# hmgA – 3-hydroxy-3-methylglutaryl coenzyme A reductase, Methanococcus maripaludis

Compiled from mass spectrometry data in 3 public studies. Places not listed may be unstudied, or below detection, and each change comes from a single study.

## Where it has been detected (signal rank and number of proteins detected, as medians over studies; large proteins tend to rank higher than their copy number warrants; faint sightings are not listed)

• cultured cells | #330 of 730 (3 studies, 250 to 440)
• cultured cells (Methanococcus maripaludis with Desulfovibrio vulgaris) | #1600 of 3000 (1 study)

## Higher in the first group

• syntrophic coculture of Methanococcus maripaludis and Desulfovibrio vulgaris | HR2 coculture sample 300 vs ancestral coculture | 1.5-fold (n=5)
• syntrophic coculture of Methanococcus maripaludis and Desulfovibrio vulgaris | HR2 coculture sample 1000 vs ancestral coculture | 1.7-fold (n=5)